# Mus musculus Dnmt3b – DNA (cytosine-5)-methyltransferase 3B [O88509]

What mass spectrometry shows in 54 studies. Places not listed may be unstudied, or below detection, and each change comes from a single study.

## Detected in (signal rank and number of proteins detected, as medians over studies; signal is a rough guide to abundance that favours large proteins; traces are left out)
* embryo [no. 220 of 5700 (1 study)]
* retinal progenitor cells [no. 490 of 4700 (1 study)]
* embryonic stem cells [no. 1100 of 4900 (17 studies, middle half 870 to 1700)]
* gastruloids [no. 1100 of 5000 (1 study)]
* blood progenitor cells [no. 1600 of 8300 (1 study)]
* pluripotent stem cells [no. 1800 of 7000 (1 study)]
* blastocyst [no. 1800 of 4400 (3 studies, 950 to 2600)]
* head [no. 2200 of 5800 (1 study)]
* Th17 cells [no. 1700 of 3100 (1 study)]
* fetal liver HSPCs [no. 2000 of 3800 (1 study)]
* spermatocytes [no. 2800 of 7000 (1 study)]
* CGR8 cells [no. 2800 of 6000 (1 study)]
* anterior presomitic mesoderm [no. 3700 of 7500 (1 study)]
* CD8+ T cells [no. 3700 of 7300 (2 studies, 2900 to 4600)]
* Ba/F3 cells [no. 3300 of 5700 (1 study)]
* posterior presomitic mesoderm [no. 4200 of 7400 (1 study)]
* somites [no. 4300 of 7500 (1 study)]
* B cells [no. 4700 of 7500 (1 study)]
* testis [no. 5300 of 8600 (1 study)]

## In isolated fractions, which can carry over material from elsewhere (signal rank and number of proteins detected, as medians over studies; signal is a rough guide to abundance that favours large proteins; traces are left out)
* embryonic stem cells, mitotic chromosomes [no. 110 of 3100 (1 study)]
* embryonic stem cells, chromatin [no. 250 of 3200 (5 studies, 130 to 1100)]
* embryonic stem cells, nucleus [no. 330 of 4900 (2 studies)]
* pluripotent stem cells, chromatin [no. 370 of 5600 (1 study)]
* epiblast stem cells, chromatin [no. 380 of 4000 (1 study)]
* early differentiated embryonic stem cells, chromatin [no. 1000 of 4200 (1 study)]
* stem cells, chromatin [no. 1200 of 4300 (1 study)]

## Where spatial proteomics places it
* nuclear chromatin [E14TG2a cells]
* chromatin [E14TG2a cells]

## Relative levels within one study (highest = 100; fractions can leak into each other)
* blastocyst 100, morula 41, 8-cell embryo 19

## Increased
* B cells purified from lymph nodes of adult C57BL/6 mice; anti-IgM + IL-4 (40 h) vs naive: quantified only in IgM + IL-4 (n=3)
* blastocysts from C57BL/6J female x PWK/PhJ male mice, cultured in vitro from 8-cell embryos vs full-grown oocytes of C57BL/6J female mice; blastocyst vs full-grown oocyte: quantified only in Blastocyst (n=2)
* CD8+ T cells from wild-type mice; CD3/CD28 stimulation for 48 h vs not stimulated, Foxk1 knockout: 8.6-fold (n=4)
* mouse embryonic fibroblasts and early iPSC colonies during reprogramming with Yamanaka factors; CYLD-deficient vs wild-type, day 4 of reprogramming: 1.7-fold (n=3)
* mouse embryonic stem cells (E14TG2a) differentiated towards epiblast-like cells; 24 h of epiblast-like cell induction vs untreated: 82-fold (n=4)
* mouse embryonic stem cells (E14TG2a) differentiated towards epiblast-like cells; 48 h of epiblast-like cell induction vs untreated: 370-fold (n=4)
* mouse embryonic stem cells (E14TG2a) differentiated towards epiblast-like cells; 72 h of epiblast-like cell induction vs untreated: 360-fold (n=4)
* mouse E14Tg2a embryonic stem cells; serum/LIF steady state vs 2iL ground state: 46-fold (n=3)
* mouse E14Tg2a embryonic stem cells; epiblast-like stem cells (72 h) vs 2iL ground state: 110-fold (n=3)
* mouse E14Tg2a embryonic stem cells; 2iL to serum/LIF for 1 day vs 2iL: 51-fold (n=3)
* mouse E14Tg2a embryonic stem cells; 2iL to serum/LIF for 3 days vs 2iL: 110-fold (n=3); this study has 5 more such comparisons
* female 1.8 XX mouse embryonic stem cells; XO vs XX wild type: 5.6-fold (n=6)
* female 1.8 XX mouse embryonic stem cells; Klhl13 and Dusp9 heterozygous deletion vs XX wild type: 1.8-fold (n=6)
* epiblast-like cells differentiated for 48 h from mouse J1 embryonic stem cells vs naive mouse J1 embryonic stem cells cultured in 2i/LIF; epiblast-like cells (48 h differentiation) vs naive embryonic stem cells, both wild type: 3-fold (n=3)
* mouse embryonic stem cell-derived gastruloids; 48 h vs 0 h: 4.6-fold (n=3)
* mouse embryonic stem cell-derived gastruloids; 72 h vs 0 h: 2.5-fold (n=3)
* mouse embryonic stem cell-derived gastruloids; 96 h vs 0 h: 3.7-fold (n=3)

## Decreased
* single pre-implantation mouse embryos; mTOR inhibitor (2 days) vs normal E4.5: 2.8-fold (n=5)
* single pre-implantation mouse embryos; mTOR inhibitor (5 days) vs normal E4.5: 2.6-fold (n=4)
* single pre-implantation mouse embryos; FOXO inhibitor vs none, both under mTOR inhibitor for 2 days: 2.3-fold (n=5)
* single pre-implantation mouse embryos; FOXO inhibitor vs none, both under mTOR inhibitor for 5 days: 2.9-fold (n=4)
* single pre-implantation mouse embryos; FOXO inhibitor vs none, both with L-carnitine under mTOR inhibitor for 5 days: 4.9-fold (n=5)
* chromatin purified by SPACE from 46C mouse embryonic stem cells; 2i + LIF medium vs serum + LIF medium: 48-fold (n=2)
* 46C mouse embryonic stem cells; 2i + LIF medium vs serum + LIF medium: 5.5-fold (n=2)
* mouse embryonic stem cell-derived gastruloids; 120 h vs 0 h: 2.8-fold (n=3)
* immortalized adult-derived mouse microglial (IMG) cells; LPS (24 h) vs untreated, in wild type cells: 1.7-fold (n=3)
* immortalized adult-derived mouse microglial (IMG) cells; LPS (24 h) vs untreated, in Kdm5b knockout cells: 1.7-fold (n=3)
* sorted male germ cells from mouse testis; zygotene vs leptotene spermatocytes: 7-fold (n=3)

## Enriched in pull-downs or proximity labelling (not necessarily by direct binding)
* anti-HA pull-downs from nuclear extracts of mouse E14TG2a embryonic stem cells; 3xHA-E2F6 pull-down vs control pull-down: 6.6-fold (n=5)
* mitotic lysate pellet of metaphase-arrested mouse E14Tg2a embryonic stem cells; flow-sorted mitotic chromosomes vs mitotic lysate pellet: 7.1-fold (n=3)
* streptavidin pull-downs after antibody-targeted ProtA-Turbo biotinylation in mouse embryonic stem cells; H3K9me3-targeted ProtA-Turbo vs IgG-targeted control, in Suv39h wild-type cells: 2.2-fold (n=2)
* EU-RNA click-chemistry pull-downs from mouse embryonic stem cells; EU-labelled vs no-EU control, 2 h of NANOG degradation: quantified only in EU 2 h (n=3)
* EU-RNA click-chemistry pull-downs from mouse embryonic stem cells; EU-labelled vs no-EU control, 6 h of NANOG degradation: quantified only in EU 6 h (n=3)
* anti-FLAG pull-downs from nuclear extracts of mouse P19 cells expressing Trnp1; FLAG-Trnp1 pull-down vs untagged Trnp1 control: 4.5-fold (n=3)
* anti-EED pull-downs from mouse trophoblast stem cells; EED pull-down from wild-type vs Eed knockout cells: quantified only in wild type (n=3)
* anti-KLF5 and control IgG immunoprecipitations from mouse trophoblast stem cells; KLF5 antibody pull-down vs IgG control: 5.1-fold (n=3)

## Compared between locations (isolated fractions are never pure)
* FACS-sorted cells from mouse embryonic stem cell-derived gastruloids; BFP-positive vs reporter-negative cells: 1.7-fold higher (n=3)
* FACS-sorted cells from mouse embryonic stem cell-derived gastruloids; RFP-positive vs reporter-negative cells: 1.8-fold higher (n=3)

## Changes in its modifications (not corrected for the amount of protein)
* S114 phosphorylation (O88509): mouse Ba/F3 pro-B cells expressing JAK2; EPO vs untreated, wild-type JAK2: 1.7-fold lower (n=4)
* S114 phosphorylation (O88509): mouse Ba/F3 pro-B cells expressing JAK2 V617F; Ybx1 shRNA knockdown vs non-targeting shRNA: 2.1-fold higher (n=4)
* S114 phosphorylation (O88509): mouse embryonic stem cells (E14TG2a) differentiated towards epiblast-like cells; 24 h of epiblast-like cell induction vs untreated: 12-fold higher (n=4)
* S114 phosphorylation (O88509): mouse embryonic stem cells (E14TG2a) differentiated towards epiblast-like cells; 72 h of epiblast-like cell induction vs untreated: 28-fold higher (n=4)
* S114 phosphorylation (UID93014): mouse IB10 embryonic stem cells; 0.1 Gy X-rays vs unirradiated, 0.5 h after irradiation: 2.3-fold higher (n=6)
* S116 phosphorylation (O88509): ULK1/ULK2 double knockout mouse embryonic fibroblasts; HBSS starvation (1 h) vs fed DMEM, in ULK1-re-expressing cells: 1.9-fold higher (n=5)
* S116 phosphorylation (O88509): mouse embryonic stem cells (E14TG2a) differentiated towards epiblast-like cells; 24 h of epiblast-like cell induction vs untreated: 27-fold higher (n=4)
* S116 phosphorylation (O88509): mouse embryonic stem cells (E14TG2a) differentiated towards epiblast-like cells; 72 h of epiblast-like cell induction vs untreated: 88-fold higher (n=4)
* S116 phosphorylation (UID22301): mouse IB10 embryonic stem cells; 0.1 Gy X-rays vs unirradiated, 0.5 h after irradiation: 1.7-fold higher (n=6)
* S116 phosphorylation (UID22301): mouse IB10 embryonic stem cells; 1 Gy X-rays vs unirradiated, 0.5 h after irradiation: 1.6-fold higher (n=6)
* S116 phosphorylation (UID22301): mouse IB10 embryonic stem cells; 1 Gy X-rays vs unirradiated, 4 h after irradiation: 1.5-fold higher (n=6)
* S167 phosphorylation (O88509): mouse embryonic stem cells (E14TG2a) differentiated towards epiblast-like cells; 72 h of epiblast-like cell induction vs untreated: quantified only in 72 h (n=4)
* S167 phosphorylation (O88509): Erk1-knockout, Erk2-null mouse embryonic stem cells expressing analogue-sensitive Erk2 Q103A and inducible cRAF-ErT2; 4OHT induction of cRAF-ErT2 (2 h) vs non-induced, both with DMSO: 2.2-fold higher (n=3)
* S167 phosphorylation (O88509): Erk1-knockout, Erk2-null mouse embryonic stem cells expressing analogue-sensitive Erk2 Q103A and inducible cRAF-ErT2; 1-NM-PP1 vs DMSO pretreatment, both with 4OHT induction: 2.3-fold lower (n=3)
* S168 phosphorylation (O88509): mouse embryonic stem cells (E14TG2a) differentiated towards epiblast-like cells; 72 h of epiblast-like cell induction vs untreated: quantified only in 72 h (n=4)
* S169 phosphorylation (O88509): mouse embryonic stem cells (E14TG2a) differentiated towards epiblast-like cells; 72 h of epiblast-like cell induction vs untreated: quantified only in 72 h (n=4)
* S171 phosphorylation (O88509): mouse embryonic stem cells (E14TG2a) differentiated towards epiblast-like cells; 72 h of epiblast-like cell induction vs untreated: quantified only in 72 h (n=4)
* S179 phosphorylation (O88509): mouse embryonic stem cells (E14TG2a) differentiated towards epiblast-like cells; 72 h of epiblast-like cell induction vs untreated: quantified only in 72 h (n=4)
* S179 phosphorylation (O88509): mouse embryonic stem cells grown in SILAC medium; etoposide (0.5 µM, 4 h) vs untreated: 4-fold higher (n=2)
* S199 phosphorylation (O88509): mouse embryonic stem cells (E14TG2a) differentiated towards epiblast-like cells; 72 h of epiblast-like cell induction vs untreated: quantified only in 72 h (n=4)
* S216 phosphorylation (O88509): mouse embryonic stem cells (E14TG2a) differentiated towards epiblast-like cells; 72 h of epiblast-like cell induction vs untreated: quantified only in 72 h (n=4)
* S39 phosphorylation (O88509): mouse embryonic stem cells (E14TG2a) differentiated towards epiblast-like cells; 24 h of epiblast-like cell induction vs untreated: 26-fold higher (n=4)
* S39 phosphorylation (O88509): mouse embryonic stem cells (E14TG2a) differentiated towards epiblast-like cells; 72 h of epiblast-like cell induction vs untreated: 160-fold higher (n=4)
* S39 phosphorylation (UID22287): mouse IB10 embryonic stem cells; 0.1 Gy X-rays vs unirradiated, 0.5 h after irradiation: 1.8-fold higher (n=6)
* S39 phosphorylation (UID22287): mouse IB10 embryonic stem cells; 1 Gy X-rays vs unirradiated, 0.5 h after irradiation: 1.8-fold higher (n=6)
* S394 phosphorylation (O88509): mouse embryonic stem cells (E14TG2a) differentiated towards epiblast-like cells; 72 h of epiblast-like cell induction vs untreated: quantified only in 72 h (n=4)
* S397 phosphorylation (O88509): mouse embryonic stem cells (E14TG2a) differentiated towards epiblast-like cells; 72 h of epiblast-like cell induction vs untreated: quantified only in 72 h (n=4)
* S399 phosphorylation (UID22299): mouse IB10 embryonic stem cells; 0.1 Gy X-rays vs unirradiated, 0.5 h after irradiation: 1.8-fold higher (n=6)
* S399 phosphorylation (UID22299): mouse IB10 embryonic stem cells; 1 Gy X-rays vs unirradiated, 0.5 h after irradiation: 1.8-fold higher (n=6)
* S399 phosphorylation (UID22299): mouse IB10 embryonic stem cells; 1 Gy X-rays vs unirradiated, 4 h after irradiation: 1.6-fold higher (n=6)
* S96 phosphorylation (O88509): mouse embryonic stem cells (E14TG2a) differentiated towards epiblast-like cells; 72 h of epiblast-like cell induction vs untreated: quantified only in 72 h (n=4)
* T187 phosphorylation (O88509): mouse embryonic stem cells (E14TG2a) differentiated towards epiblast-like cells; 72 h of epiblast-like cell induction vs untreated: quantified only in 72 h (n=4)
* T53 phosphorylation (O88509): mouse Ba/F3 pro-B cells expressing JAK2; JAK2 V617F vs wild-type JAK2, both untreated: 3-fold higher (n=4)
* T53 phosphorylation (O88509): mouse embryonic stem cells (E14TG2a) differentiated towards epiblast-like cells; 24 h of epiblast-like cell induction vs untreated: 21-fold higher (n=4)
* T53 phosphorylation (O88509): mouse embryonic stem cells (E14TG2a) differentiated towards epiblast-like cells; 72 h of epiblast-like cell induction vs untreated: 110-fold higher (n=4)
* T53 phosphorylation (O88509): mouse embryonic stem cells grown in SILAC medium; etoposide (0.5 µM, 4 h) vs untreated: 1.6-fold lower (n=2)
* T53 phosphorylation (UID132559): mouse IB10 embryonic stem cells; 0.1 Gy X-rays vs unirradiated, 0.5 h after irradiation: 1.7-fold higher (n=6)
* T53 phosphorylation (UID132559): mouse IB10 embryonic stem cells; 1 Gy X-rays vs unirradiated, 4 h after irradiation: 1.9-fold higher (n=6)